# Trypanosoma cruzi Tc00.1047053509965.220 – Succinate dehydrogenase subunit [Q4E0T7]

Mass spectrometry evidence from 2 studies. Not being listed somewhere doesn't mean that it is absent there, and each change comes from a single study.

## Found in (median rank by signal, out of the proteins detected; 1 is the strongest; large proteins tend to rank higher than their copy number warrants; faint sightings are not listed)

- epimastigotes | rank 430 of 7500 (1 study)
- amastigotes | rank 730 of 4700 (1 study)
- trypomastigotes | rank 720 of 3400 (1 study)
- cultured cells | rank 900 of 1900 (1 study)